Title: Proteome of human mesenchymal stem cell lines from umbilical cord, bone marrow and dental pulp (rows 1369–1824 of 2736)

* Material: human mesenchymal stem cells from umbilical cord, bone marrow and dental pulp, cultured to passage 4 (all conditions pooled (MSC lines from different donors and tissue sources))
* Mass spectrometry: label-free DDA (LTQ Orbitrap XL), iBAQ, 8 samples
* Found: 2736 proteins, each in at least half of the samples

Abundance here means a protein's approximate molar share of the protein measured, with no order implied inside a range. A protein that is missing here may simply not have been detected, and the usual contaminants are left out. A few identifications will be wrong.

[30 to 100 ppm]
ACADSB (Short/branched chain specific acyl-CoA dehydrogenase, mitochondrial) [P45954]; ACTR1B (Beta-centractin) [P42025]; AHSA1 (Activator of 90 kDa heat shock protein ATPase homolog 1) [O95433]; BPNT2 (Golgi-resident adenosine 3',5'-bisphosphate 3'-phosphatase) [Q9NX62]; CCDC124 (Coiled-coil domain-containing protein 124) [Q96CT7]; CLN3 (Battenin) [Q13286]; DNAJC13 (DnaJ homolog subfamily C member 13) [O75165]; EZR (Ezrin) [P15311]; GALNS (N-acetylgalactosamine-6-sulfatase) [P34059]; GPX4 (Phospholipid hydroperoxide glutathione peroxidase GPX4) [P36969]; HGS (Hepatocyte growth factor-regulated tyrosine kinase substrate) [O14964]; HINT2 (Adenosine 5'-monophosphoramidase HINT2) [Q9BX68]; HSPA4 (Heat shock 70 kDa protein 4) [P34932]; ICAM1 (Intercellular adhesion molecule 1) [P05362]; ILVBL (2-hydroxyacyl-CoA lyase 2) [A1L0T0].
MANBA (Beta-mannosidase) [O00462]; PARK7 (Parkinson disease protein 7) [Q99497]; PEF1 (Peflin) [Q9UBV8]; PIGS (GPI-anchor transamidase component PIGS) [Q96S52]; PIGT (GPI-anchor transamidase component PIGT) [Q969N2]; PTGES2 (Prostaglandin E synthase 2) [Q9H7Z7]; PYGB (Glycogen phosphorylase, brain form) [P11216]; RAB8A (Ras-related protein Rab-8A) [P61006]; RPF2 (Ribosome production factor 2 homolog) [Q9H7B2]; RRS1 (Ribosome biogenesis regulatory protein homolog) [Q15050]; RTN3 (Reticulon-3) [O95197]; SDHC (Succinate dehydrogenase cytochrome b560 subunit, mitochondrial) [Q99643]; SNX1 (Sorting nexin-1) [Q13596]; SNX6 (Sorting nexin-6) [Q9UNH7]; SPNS1 (Protein spinster homolog 1) [Q9H2V7].
STAM (Signal transducing adapter molecule 1) [Q92783]; STXBP3 (Syntaxin-binding protein 3) [O00186]; THBS2 (Thrombospondin-2) [P35442]; TMEM106B (Transmembrane protein 106B) [Q9NUM4]; VMP1 (Vacuole membrane protein 1) [Q96GC9]; WASHC5 (WASH complex subunit 5) [Q12768]; YBX3 (Y-box-binding protein 3) [P16989].

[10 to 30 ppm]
ABCB6 (ATP-binding cassette sub-family B member 6) [Q9NP58]; ABCC1 (Multidrug resistance-associated protein 1) [P33527]; ABCD1 (ATP-binding cassette sub-family D member 1) [P33897]; ABHD12 (Lysophosphatidylserine lipase ABHD12) [Q8N2K0]; ACOT7 (Cytosolic acyl coenzyme A thioester hydrolase) [O00154]; ACOT8 (Acyl-coenzyme A thioesterase 8) [O14734]; ACOX1 (Peroxisomal acyl-coenzyme A oxidase 1) [Q15067]; ACOX3 (Peroxisomal acyl-coenzyme A oxidase 3) [O15254]; ACSL1 (Long-chain-fatty-acid--CoA ligase 1) [P33121].
ACTL6A (Actin-like protein 6A) [O96019]; ADAR (Double-stranded RNA-specific adenosine deaminase) [P55265]; ADH5 (Alcohol dehydrogenase class-3) [P11766]; ADPGK (ADP-dependent glucokinase) [Q9BRR6]; AFAP1 (Actin filament-associated protein 1) [Q8N556]; AFG3L2 (Mitochondrial inner membrane m-AAA protease component AFG3L2) [Q9Y4W6]; AGPAT1 (1-acyl-sn-glycerol-3-phosphate acyltransferase alpha) [Q99943]; AHCY (Adenosylhomocysteinase) [P23526]; AK4 (Adenylate kinase 4, mitochondrial) [P27144].
AKR7A2 (Aflatoxin B1 aldehyde reductase member 2) [O43488]; ALG1 (Chitobiosyldiphosphodolichol beta-mannosyltransferase) [Q9BT22]; ALG11 (GDP-Man:Man(3)GlcNAc(2)-PP-Dol alpha-1,2-mannosyltransferase) [Q2TAA5]; ALG5 (Dolichyl-phosphate beta-glucosyltransferase) [Q9Y673]; ANP32B (Acidic leucine-rich nuclear phosphoprotein 32 family member B) [Q92688]; ANTXR1 (Anthrax toxin receptor 1) [Q9H6X2]; AP1B1 (AP-1 complex subunit beta-1) [Q10567]; AP2A2 (AP-2 complex subunit alpha-2) [O94973]; ARFGAP1 (ADP-ribosylation factor GTPase-activating protein 1) [Q8N6T3].
ARMC10 (Armadillo repeat-containing protein 10) [Q8N2F6]; ARSB (Arylsulfatase B) [P15848]; ASCC1 (Activating signal cointegrator 1 complex subunit 1) [Q8N9N2]; ATAD3B (ATPase family AAA domain-containing protein 3B) [Q5T9A4]; ATL2 (Atlastin-2) [Q8NHH9]; ATP2C1 (Calcium-transporting ATPase type 2C member 1) [P98194]; ATP6V0D2 (V-type proton ATPase subunit d 2) [Q8N8Y2]; B4GALT1 (Beta-1,4-galactosyltransferase 1) [P15291]; BABAM2 (BRISC and BRCA1-A complex member 2) [Q9NXR7].
BCAT2 (Branched-chain-amino-acid aminotransferase, mitochondrial) [O15382]; BCKDHB (2-oxoisovalerate dehydrogenase subunit beta, mitochondrial) [P21953]; BCLAF1 (Bcl-2-associated transcription factor 1) [Q9NYF8]; BLM (RecQ-like DNA helicase BLM) [P54132]; C4A/C4B (Complement C4-A) [P0C0L4]; C8orf82 (UPF0598 protein C8orf82) [Q6P1X6]; CACNA2D1 (Voltage-dependent calcium channel subunit alpha-2/delta-1) [P54289]; CAD (Multifunctional protein CAD) [P27708]; CAMK2G (Calcium/calmodulin-dependent protein kinase type II subunit gamma) [Q13555].
CBX5 (Chromobox protein homolog 5) [P45973]; CCAR2 (Cell cycle and apoptosis regulator protein 2) [Q8N163]; CDC37 (Hsp90 co-chaperone Cdc37) [Q16543]; CDS2 (Phosphatidate cytidylyltransferase 2) [O95674]; CEMIP (Cell migration-inducing and hyaluronan-binding protein) [Q8WUJ3]; CEPT1 (Choline/ethanolaminephosphotransferase 1) [Q9Y6K0]; CHAD (Chondroadherin) [O15335]; CHID1 (Chitinase domain-containing protein 1) [Q9BWS9]; CHMP2B (Charged multivesicular body protein 2b) [Q9UQN3].
CHMP4B (Charged multivesicular body protein 4b) [Q9H444]; CHTOP (Chromatin target of PRMT1 protein) [Q9Y3Y2]; CIRBP (Cold-inducible RNA-binding protein) [Q14011]; CLCC1 (Chloride channel CLIC-like protein 1) [Q96S66]; CLCN7 (H(+)/Cl(-) exchange transporter 7) [P51798]; CLIC4 (Chloride intracellular channel protein 4) [Q9Y696]; CLMP (CXADR-like membrane protein) [Q9H6B4]; CLPP (ATP-dependent Clp protease proteolytic subunit, mitochondrial) [Q16740]; CLPTM1L (Lipid scramblase CLPTM1L) [Q96KA5].
CLPX (ATP-dependent clpX-like chaperone, mitochondrial) [O76031]; COMMD2 (COMM domain-containing protein 2) [Q86X83]; COMMD3 (COMM domain-containing protein 3) [Q9UBI1]; COPG2 (Coatomer subunit gamma-2) [Q9UBF2]; COPS2 (COP9 signalosome complex subunit 2) [P61201]; COPS3 (COP9 signalosome complex subunit 3) [Q9UNS2]; COPS5 (COP9 signalosome complex subunit 5) [Q92905]; COPS6 (COP9 signalosome complex subunit 6) [Q7L5N1]; COPS7A (COP9 signalosome complex subunit 7a) [Q9UBW8].
CPSF7 (Cleavage and polyadenylation specificity factor subunit 7) [Q8N684]; CPT2 (Carnitine O-palmitoyltransferase 2, mitochondrial) [P23786]; CSNK2A1/CSNK2A3 (Casein kinase II subunit alpha) [P68400]; CUL4B (Cullin-4B) [Q13620]; CYP20A1 (Cytochrome P450 20A1) [Q6UW02]; CYP51A1 (Lanosterol 14-alpha demethylase) [Q16850]; DAB2 (Disabled homolog 2) [P98082]; DBNL (Drebrin-like protein) [Q9UJU6]; DCN (Decorin) [P07585].
DDX18 (ATP-dependent RNA helicase DDX18) [Q9NVP1]; DERA (Deoxyribose-phosphate aldolase) [Q9Y315]; DHRS7B (Dehydrogenase/reductase SDR family member 7B) [Q6IAN0]; DNAJA3 (DnaJ homolog subfamily A member 3, mitochondrial) [Q96EY1]; DNASE1L1 (Deoxyribonuclease-1-like 1) [P49184]; DOLPP1 (Dolichyldiphosphatase 1) [Q86YN1]; DUT (Deoxyuridine 5'-triphosphate nucleotidohydrolase, mitochondrial) [P33316]; DYNLRB1/DYNLRB2 (Dynein light chain roadblock-type 1) [Q9NP97]; DYNLT1 (Dynein light chain Tctex-type 1) [P63172].
EGFR (Epidermal growth factor receptor) [P00533]; EIF4B (Eukaryotic translation initiation factor 4B) [P23588]; EIF4E (Eukaryotic translation initiation factor 4E) [P06730]; EIF5B (Eukaryotic translation initiation factor 5B) [O60841]; ELMOD2 (ELMO domain-containing protein 2) [Q8IZ81]; ELOB (Elongin-B) [Q15370]; ENAH (Protein enabled homolog) [Q8N8S7]; ENDOD1 (Endonuclease domain-containing 1 protein) [O94919]; EPHA2 (Ephrin type-A receptor 2) [P29317].
ERAP1 (Endoplasmic reticulum aminopeptidase 1) [Q9NZ08]; ERG28 (Ergosterol biosynthetic protein 28 homolog) [Q9UKR5]; ERGIC2 (Endoplasmic reticulum-Golgi intermediate compartment protein 2) [Q96RQ1]; ERGIC3 (Endoplasmic reticulum-Golgi intermediate compartment protein 3) [Q9Y282]; ERH (Enhancer of rudimentary homolog) [P84090]; ERLEC1 (Endoplasmic reticulum lectin 1) [Q96DZ1]; ETFDH (Electron transfer flavoprotein-ubiquinone oxidoreductase, mitochondrial) [Q16134]; EXOC2 (Exocyst complex component 2) [Q96KP1]; EXOC4 (Exocyst complex component 4) [Q96A65].
EXOC5 (Exocyst complex component 5) [O00471]; EXOC7 (Exocyst complex component 7) [Q9UPT5]; F13A1 (Coagulation factor XIII A chain) [P00488]; FADS2 (Acyl-CoA 6-desaturase) [O95864]; FAHD2A/FAHD2B (Oxaloacetate tautomerase FAHD2A, mitochondrial) [Q96GK7]; FAM210B (Protein FAM210B, mitochondrial) [Q96KR6]; FARP1 (FERM, ARHGEF and pleckstrin domain-containing protein 1) [Q9Y4F1]; FARSA (Phenylalanine--tRNA ligase alpha subunit) [Q9Y285]; FARSB (Phenylalanine--tRNA ligase beta subunit) [Q9NSD9].
FAS (Tumor necrosis factor receptor superfamily member 6) [P25445]; FASN (Fatty acid synthase) [P49327]; FBN1 (Fibrillin-1) [P35555]; FCGRT (IgG receptor FcRn large subunit p51) [P55899]; FIS1 (Mitochondrial fission 1 protein) [Q9Y3D6]; FKBP3 (Peptidyl-prolyl cis-trans isomerase FKBP3) [Q00688]; FTSJ3 (pre-rRNA 2'-O-ribose RNA methyltransferase FTSJ3) [Q8IY81]; FUBP3 (Far upstream element-binding protein 3) [Q96I24]; FUNDC2 (FUN14 domain-containing protein 2) [Q9BWH2].
G3BP2 (Ras GTPase-activating protein-binding protein 2) [Q9UN86]; GABARAP/GABARAPL1 (Gamma-aminobutyric acid receptor-associated protein) [O95166]; GATD1 (Glutamine amidotransferase-like class 1 domain-containing protein 1) [Q8NB37]; GET3 (ATPase GET3) [O43681]; GFPT2 (Glutamine--fructose-6-phosphate aminotransferase [isomerizing] 2) [O94808]; GGCX (Vitamin K-dependent gamma-carboxylase) [P38435]; GLMP (Glycosylated lysosomal membrane protein) [Q8WWB7]; GLT8D1 (Glycosyltransferase 8 domain-containing protein 1) [Q68CQ7]; GNA13 (Guanine nucleotide-binding protein subunit alpha-13) [Q14344].
GNAI1 (Guanine nucleotide-binding protein G(i) subunit alpha-1) [P63096]; GNB4 (Guanine nucleotide-binding protein subunit beta-4) [Q9HAV0]; GOLIM4 (Golgi integral membrane protein 4) [O00461]; GOSR1 (Golgi SNAP receptor complex member 1) [O95249]; GOSR2 (Golgi SNAP receptor complex member 2) [O14653]; GPAA1 (GPI-anchor transamidase component GPAA1) [O43292]; GPRC5A (Retinoic acid-induced protein 3) [Q8NFJ5]; GPS1 (COP9 signalosome complex subunit 1) [Q13098]; GRPEL1 (GrpE protein homolog 1, mitochondrial) [Q9HAV7].
GSTO1 (Glutathione S-transferase omega-1) [P78417]; GTPBP4 (GTP-binding protein 4) [Q9BZE4]; GYS1 (Glycogen [starch] synthase, muscle) [P13807]; HAS1 (Hyaluronan synthase 1) [Q92839]; HGSNAT (Heparan-alpha-glucosaminide N-acetyltransferase) [Q68CP4]; HIGD1A (HIG1 domain family member 1A, mitochondrial) [Q9Y241]; HMGA1 (High mobility group protein HMG-I/HMG-Y) [P17096]; HMGA2 (High mobility group protein HMGI-C) [P52926]; HNRNPUL1 (Heterogeneous nuclear ribonucleoprotein U-like protein 1) [Q9BUJ2].
HOOK3 (Protein Hook homolog 3) [Q86VS8]; HS2ST1 (Heparan sulfate 2-O-sulfotransferase 1) [Q7LGA3]; HSPA13 (Heat shock 70 kDa protein 13) [P48723]; HTRA1 (Serine protease HTRA1) [Q92743]; IDH3G (Isocitrate dehydrogenase [NAD] subunit gamma, mitochondrial) [P51553]; IGF2BP1 (Insulin-like growth factor 2 mRNA-binding protein 1) [Q9NZI8]; IGF2BP3 (Insulin-like growth factor 2 mRNA-binding protein 3) [O00425]; INF2 (Inverted formin-2) [Q27J81]; IPO7 (Importin-7) [O95373].
ISCU (Iron-sulfur cluster assembly enzyme ISCU) [Q9H1K1]; ISG15 (Ubiquitin-like protein ISG15) [P05161]; IST1 (IST1 homolog) [P53990]; ITGA1 (Integrin alpha-1) [P56199]; ITGA3 (Integrin alpha-3) [P26006]; JAGN1 (Protein jagunal homolog 1) [Q8N5M9]; KARS1 (Lysine--tRNA ligase) [Q15046]; KCMF1 (E3 ubiquitin-protein ligase KCMF1) [Q9P0J7]; KPNA4 (Importin subunit alpha-3) [O00629].
LAMB1 (Laminin subunit beta-1) [P07942]; LAP3 (Cytosol aminopeptidase) [P28838]; LARP1 (La-related protein 1) [Q6PKG0]; LIN7C (Protein lin-7 homolog C) [Q9NUP9]; LIPA (Lysosomal acid lipase/cholesteryl ester hydrolase) [P38571]; LOXL2 (Lysyl oxidase homolog 2) [Q9Y4K0]; LPAR1 (Lysophosphatidic acid receptor 1) [Q92633]; LPCAT2 (Lysophosphatidylcholine acyltransferase 2) [Q7L5N7]; LRRC47 (Leucine-rich repeat-containing protein 47) [Q8N1G4].
LSM12 (Protein LSM12) [Q3MHD2]; M0QYT0 (RRM domain-containing protein); MAGED2 (Melanoma-associated antigen D2) [Q9UNF1]; MAN2A1 (Alpha-mannosidase 2) [Q16706]; MARVELD1 (MARVEL domain-containing protein 1) [Q9BSK0]; MAT2A (S-adenosylmethionine synthase isoform type-2) [P31153]; MBNL2/MBNL1 (Muscleblind-like protein 2) [Q5VZF2]; MCCC1 (Methylcrotonoyl-CoA carboxylase subunit alpha, mitochondrial) [Q96RQ3]; MESD (LRP chaperone MESD) [Q14696].
MICU2 (Calcium uptake protein 2, mitochondrial) [Q8IYU8]; MMP2 (72 kDa type IV collagenase) [P08253]; MOV10 (Helicase MOV-10) [Q9HCE1]; MPC2 (Mitochondrial pyruvate carrier 2) [O95563]; MPRIP (Myosin phosphatase Rho-interacting protein) [Q6WCQ1]; MPST (3-mercaptopyruvate sulfurtransferase) [P25325]; MPV17 (Mitochondrial inner membrane protein Mpv17) [P39210]; MRE11 (Double-strand break repair protein MRE11) [P49959]; MRPL10 (Large ribosomal subunit protein uL10m) [Q7Z7H8].
MRPL13 (Large ribosomal subunit protein uL13m) [Q9BYD1]; MRPL14 (Large ribosomal subunit protein uL14m) [Q6P1L8]; MRPL18 (Large ribosomal subunit protein uL18m) [Q9H0U6]; MRPL21 (Large ribosomal subunit protein bL21m) [Q7Z2W9]; MRPL22 (Large ribosomal subunit protein uL22m) [Q9NWU5]; MRPL27 (Large ribosomal subunit protein bL27m) [Q9P0M9]; MRPL28 (Large ribosomal subunit protein bL28m) [Q13084]; MRPL39 (Large ribosomal subunit protein mL39) [Q9NYK5]; MRPL4 (Large ribosomal subunit protein uL4m) [Q9BYD3].
MRPL44 (Large ribosomal subunit protein mL44) [Q9H9J2]; MRPL45 (Large ribosomal subunit protein mL45) [Q9BRJ2]; MRPL46 (Large ribosomal subunit protein mL46) [Q9H2W6]; MRPL47 (Large ribosomal subunit protein uL29m) [Q9HD33]; MRPL57 (Large ribosomal subunit protein mL63) [Q9BQC6]; MRPL58 (Large ribosomal subunit protein mL62) [Q14197]; MRPL9 (Large ribosomal subunit protein bL9m) [Q9BYD2]; MRPS18B (Small ribosomal subunit protein mS40) [Q9Y676]; MRPS2 (Small ribosomal subunit protein uS2m) [Q9Y399].
MRPS25 (Small ribosomal subunit protein mS25) [P82663]; MRPS30 (Large ribosomal subunit protein mL65) [Q9NP92]; MRPS31 (Small ribosomal subunit protein mS31) [Q92665]; MRPS35 (Small ribosomal subunit protein mS35) [P82673]; MRPS9 (Small ribosomal subunit protein uS9m) [P82933]; MST1 (Hepatocyte growth factor-like protein) [P26927]; MT-ND4 (NADH-ubiquinone oxidoreductase chain 4) [P03905]; MT-ND5 (NADH-ubiquinone oxidoreductase chain 5) [P03915]; MTHFD2 (Bifunctional methylenetetrahydrofolate dehydrogenase/cyclohydrolase, mitochondrial) [P13995].
MTX1 (Metaxin-1) [Q13505]; MYBBP1A (Myb-binding protein 1A) [Q9BQG0]; MYLK (Myosin light chain kinase, smooth muscle) [Q15746]; MYO1D (Unconventional myosin-Id) [O94832]; MYO6 (Unconventional myosin-VI) [Q9UM54]; NAPG (Gamma-soluble NSF attachment protein) [Q99747]; NCBP1 (Nuclear cap-binding protein subunit 1) [Q09161]; NCKAP1 (Nck-associated protein 1) [Q9Y2A7]; NDRG1 (Protein NDRG1) [Q92597].
NDUFA5 (NADH dehydrogenase [ubiquinone] 1 alpha subcomplex subunit 5) [Q16718]; NDUFAF4 (NADH dehydrogenase [ubiquinone] 1 alpha subcomplex assembly factor 4) [Q9P032]; NEK9 (Serine/threonine-protein kinase Nek9) [Q8TD19]; NES (Nestin) [P48681]; NEU1 (Sialidase-1) [Q99519]; NFIX (Nuclear factor 1 X-type) [Q14938]; NFS1 (Cysteine desulfurase) [Q9Y697]; NIBAN1 (Protein Niban 1) [Q9BZQ8]; NIBAN2 (Protein Niban 2) [Q96TA1].
NIPSNAP2 (Protein NipSnap homolog 2) [O75323]; NME3 (Nucleoside diphosphate kinase 3) [Q13232]; NOP10 (H/ACA ribonucleoprotein complex subunit 3) [Q9NPE3]; NOP2 (28S rRNA (cytosine(4447)-C(5))-methyltransferase) [P46087]; NPM3 (Nucleoplasmin-3) [O75607]; NRBP1 (Nuclear receptor-binding protein) [Q9UHY1]; NRM (Nurim) [Q8IXM6]; NUDC (Nuclear migration protein nudC) [Q9Y266]; NUP155 (Nuclear pore complex protein Nup155) [O75694].
NUP160 (Nuclear pore complex protein Nup160) [Q12769]; NUP62 (Nuclear pore glycoprotein p62) [P37198]; OCIAD2 (OCIA domain-containing protein 2) [Q56VL3]; OLA1 (Obg-like ATPase 1) [Q9NTK5]; OSBPL8 (Oxysterol-binding protein-related protein 8) [Q9BZF1]; OXA1L (Mitochondrial inner membrane protein OXA1L) [Q15070]; P4HA3 (Prolyl 4-hydroxylase subunit alpha-3) [Q7Z4N8]; PABPN1 (Polyadenylate-binding protein 2) [Q86U42]; PAFAH1B1 (Platelet-activating factor acetylhydrolase IB subunit beta) [P43034].
PAICS (Bifunctional phosphoribosylaminoimidazole carboxylase/phosphoribosylaminoimidazole succinocarboxamide synthetase) [P22234]; PAIP1 (Polyadenylate-binding protein-interacting protein 1) [Q9H074]; PAPSS2 (Bifunctional 3'-phosphoadenosine 5'-phosphosulfate synthase 2) [O95340]; PARP1 (Poly [ADP-ribose] polymerase 1) [P09874]; PCYOX1L (Prenylcysteine oxidase 1-like) [Q8NBM8]; PCYT1A (Choline-phosphate cytidylyltransferase A) [P49585]; PDHX (Pyruvate dehydrogenase protein X component, mitochondrial) [O00330]; PELP1 (Proline-, glutamic acid- and leucine-rich protein 1) [Q8IZL8]; PES1 (Pescadillo homolog) [O00541].
PGD (6-phosphogluconate dehydrogenase, decarboxylating) [P52209]; PHF5A (PHD finger-like domain-containing protein 5A) [Q7RTV0]; PIGK (GPI-anchor transamidase) [Q92643]; PIP4K2A (Phosphatidylinositol 5-phosphate 4-kinase type-2 alpha) [P48426]; PLGRKT (Plasminogen receptor (KT)) [Q9HBL7]; PLPP1 (Phospholipid phosphatase 1) [O14494]; PLRG1 (Pleiotropic regulator 1) [O43660]; PNMA2 (Paraneoplastic antigen Ma2) [Q9UL42]; PNPT1 (Polyribonucleotide nucleotidyltransferase 1, mitochondrial) [Q8TCS8].
POFUT1 (GDP-fucose protein O-fucosyltransferase 1) [Q9H488]; POLR2C (DNA-directed RNA polymerase II subunit RPB3) [P19387]; POLR2H (DNA-directed RNA polymerases I, II, and III subunit RPABC3) [P52434]; PPP3CA/PPP3CB (Protein phosphatase 3 catalytic subunit alpha) [Q08209]; PPP6C (Serine/threonine-protein phosphatase 6 catalytic subunit) [O00743]; PRKACB (cAMP-dependent protein kinase catalytic subunit beta) [P22694]; PRPF31 (U4/U6 small nuclear ribonucleoprotein Prp31) [Q8WWY3]; PRPF40A (Pre-mRNA-processing factor 40 homolog A) [O75400]; PRPF6 (Pre-mRNA-processing factor 6) [O94906].
PRPSAP1 (Phosphoribosyl pyrophosphate synthase-associated protein 1) [Q14558]; PRPSAP2 (Phosphoribosyl pyrophosphate synthase-associated protein 2) [O60256]; PRRC1 (Protein PRRC1) [Q96M27]; PSAP (Prosaposin) [P07602]; PSAT1 (Phosphoserine aminotransferase) [Q9Y617]; PSMD5 (26S proteasome non-ATPase regulatory subunit 5) [Q16401]; PTCD3 (Small ribosomal subunit protein mS39) [Q96EY7]; PTDSS1 (Phosphatidylserine synthase 1) [P48651]; PTK7 (Inactive tyrosine-protein kinase 7) [Q13308].
PTPN1 (Tyrosine-protein phosphatase non-receptor type 1) [P18031]; PTX3 (Pentraxin-related protein PTX3) [P26022]; PURB (Transcriptional regulator protein Pur-beta) [Q96QR8]; RAB23 (Ras-related protein Rab-23) [Q9ULC3]; RAB3B (Ras-related protein Rab-3B) [P20337]; RBM25 (RNA-binding protein 25) [P49756]; RBM4/RBM4B (RNA-binding protein 4) [Q9BWF3]; RBMS1 (RNA-binding motif, single-stranded-interacting protein 1) [P29558]; RCC1 (Regulator of chromosome condensation) [P18754].
RDH10 (Retinol dehydrogenase 10) [Q8IZV5]; RETREG3 (Reticulophagy regulator 3) [Q86VR2]; RETSAT (All-trans-retinol 13,14-reductase) [Q6NUM9]; RFTN1 (Raftlin) [Q14699]; RHOG (Rho-related GTP-binding protein RhoG) [P84095]; RNF170 (E3 ubiquitin-protein ligase RNF170) [Q96K19]; RP2 (Protein XRP2) [O75695]; RPL7L1 (Ribosomal protein uL30-like) [Q6DKI1]; RPS4Y1 (Small ribosomal subunit protein eS4, Y isoform 1) [P22090].
RRAS2 (Ras-related protein R-Ras2) [P62070]; RUFY1 (RUN and FYVE domain-containing protein 1) [Q96T51]; SAFB (Scaffold attachment factor B1) [Q15424]; SARS1 (Serine--tRNA ligase, cytoplasmic) [P49591]; SCYL1 (N-terminal kinase-like protein) [Q96KG9]; SDF2L1 (Stromal cell-derived factor 2-like protein 1) [Q9HCN8]; SDHD (Succinate dehydrogenase [ubiquinone] cytochrome b small subunit, mitochondrial) [O14521]; SEC24C (Protein transport protein Sec24C) [P53992]; SEC24D (Protein transport protein Sec24D) [O94855].
SEPTIN10 (Septin-10) [Q9P0V9]; SEPTIN8 (Septin-8) [Q92599]; SF1 (Splicing factor 1) [Q15637]; SF3B2 (Splicing factor 3B subunit 2) [Q13435]; SH3GL1 (Endophilin-A2) [Q99961]; SH3GLB1 (Endophilin-B1) [Q9Y371]; SLC12A4 (Solute carrier family 12 member 4) [Q9UP95]; SLC14A1 (Urea transporter 1) [Q13336]; SLC1A4 (Neutral amino acid transporter A) [P43007].
SLC25A20 (Mitochondrial carnitine/acylcarnitine carrier protein) [O43772]; SLC25A22 (Mitochondrial glutamate carrier 1) [Q9H936]; SLC35E1 (Solute carrier family 35 member E1) [Q96K37]; SLC7A1 (High affinity cationic amino acid transporter 1) [P30825]; SLC9A1 (Sodium/hydrogen exchanger 1) [P19634]; SLFN5 (Schlafen family member 5) [Q08AF3]; SLMAP (Sarcolemmal membrane-associated protein) [Q14BN4]; SMU1 (WD40 repeat-containing protein SMU1) [Q2TAY7]; SNAP29 (Synaptosomal-associated protein 29) [O95721].
SNRPB2 (U2 small nuclear ribonucleoprotein B'') [P08579]; SNX18 (Sorting nexin-18) [Q96RF0]; SOAT1 (Sterol O-acyltransferase 1) [P35610]; SOD1 (Superoxide dismutase [Cu-Zn]) [P00441]; SORBS2 (Sorbin and SH3 domain containing 2) [A0A8Q3WKH1]; SP100 (Nuclear autoantigen Sp-100) [P23497]; SPPL2A (Signal peptide peptidase-like 2A) [Q8TCT8]; SPRYD4 (SPRY domain-containing protein 4) [Q8WW59]; SPRYD7 (SPRY domain-containing protein 7) [Q5W111].
SPTLC2 (Serine palmitoyltransferase 2) [O15270]; SRRT (Serrate RNA effector molecule homolog) [Q9BXP5]; SRSF11 (Serine/arginine-rich splicing factor 11) [Q05519]; SSB (Lupus La protein) [P05455]; STAT2 (Signal transducer and activator of transcription 2) [P52630]; STAT3 (Signal transducer and activator of transcription 3) [P40763]; STAU1 (Double-stranded RNA-binding protein Staufen homolog 1) [O95793]; STIM1 (Stromal interaction molecule 1) [Q13586]; STIP1 (Stress-induced-phosphoprotein 1) [P31948].
STX4 (Syntaxin-4) [Q12846]; SUMF2 (Inactive C-alpha-formylglycine-generating enzyme 2) [Q8NBJ7]; SUMO1/SUMO1P1 (Small ubiquitin-related modifier 1) [P63165]; SUN1 (SUN domain-containing protein 1) [O94901]; SUPT16H (FACT complex subunit SPT16) [Q9Y5B9]; SYNGR1 (Synaptogyrin-1) [O43759]; SYVN1 (E3 ubiquitin-protein ligase synoviolin) [Q86TM6]; TACO1 (Translational activator of cytochrome c oxidase 1) [Q9BSH4]; TAP1 (Antigen peptide transporter 1) [Q03518].
TAP2 (Antigen peptide transporter 2) [Q03519]; TARS1 (Threonine--tRNA ligase 1, cytoplasmic) [P26639]; TEX264 (Testis-expressed protein 264) [Q9Y6I9]; THRAP3 (Thyroid hormone receptor-associated protein 3) [Q9Y2W1]; TKT (Transketolase) [P29401]; TMED3 (Transmembrane emp24 domain-containing protein 3) [Q9Y3Q3]; TMEM119 (Transmembrane protein 119) [Q4V9L6]; TMEM30A (Cell cycle control protein 50A) [Q9NV96]; TMEM70 (Transmembrane protein 70, mitochondrial) [Q9BUB7].
TMEM87A (Transmembrane protein 87A) [Q8NBN3]; TNKS1BP1 (182 kDa tankyrase-1-binding protein) [Q9C0C2]; TNS1 (Tensin-1) [Q9HBL0]; TOP2B (DNA topoisomerase 2-beta) [Q02880]; TOR1AIP2 (Torsin-1A-interacting protein 2) [Q8NFQ8]; TPR (Nucleoprotein TPR) [P12270]; TRAM2 (Translocating chain-associated membrane protein 2) [Q15035]; TRAPPC2B/TRAPPC2 (Trafficking protein particle complex subunit 2B) [P0DI82]; TRIOBP (TRIO and F-actin-binding protein) [Q9H2D6].
TRMT10C (tRNA methyltransferase 10 homolog C) [Q7L0Y3]; TSG101 (Tumor susceptibility gene 101 protein) [Q99816]; TSPAN6 (Tetraspanin-6) [O43657]; TUBB1 (Tubulin beta-1 chain) [Q9H4B7]; TUBG1/TUBG2 (Tubulin gamma-1 chain) [P23258]; TXLNA (Alpha-taxilin) [P40222]; TXNDC12 (Thioredoxin domain-containing protein 12) [O95881]; TXNL1 (Thioredoxin-like protein 1) [O43396]; TXNRD1 (Thioredoxin reductase 1, cytoplasmic) [Q16881].
UBAP2L (Ubiquitin-associated protein 2-like) [Q14157]; UBE2L3/UBE2L5 (Ubiquitin-conjugating enzyme E2 L3) [P68036]; UBP1 (Upstream-binding protein 1) [Q9NZI7]; UBXN4 (UBX domain-containing protein 4) [Q92575]; USO1 (General vesicular transport factor p115) [O60763]; USP39 (Ubiquitin carboxyl-terminal hydrolase 39) [Q53GS9]; UTRN (Utrophin) [P46939]; VAC14 (Protein VAC14 homolog) [Q08AM6]; VPS16 (Vacuolar protein sorting-associated protein 16 homolog) [Q9H269].
VPS26B (Vacuolar protein sorting-associated protein 26B) [Q4G0F5]; VPS45 (Vacuolar protein sorting-associated protein 45) [Q9NRW7]; VTA1 (Vacuolar protein sorting-associated protein VTA1 homolog) [Q9NP79]; VTI1B (Vesicle transport through interaction with t-SNAREs homolog 1B) [Q9UEU0]; WARS1 (Tryptophan--tRNA ligase, cytoplasmic) [P23381]; WASH3P/WASH2P/WASHC1 (Putative WAS protein family homolog 3) [C4AMC7]; WASHC4 (WASH complex subunit 4) [Q2M389]; WDR18 (WD repeat-containing protein 18) [Q9BV38]; YARS2 (Tyrosine--tRNA ligase, mitochondrial) [Q9Y2Z4].
YIPF3 (Protein YIPF3) [Q9GZM5]; YIPF6 (Protein YIPF6) [Q96EC8]; ZC3HAV1 (Zinc finger CCCH-type antiviral protein 1) [Q7Z2W4]; ZFPL1 (Zinc finger protein-like 1) [O95159]; ZNF326 (DBIRD complex subunit ZNF326) [Q5BKZ1].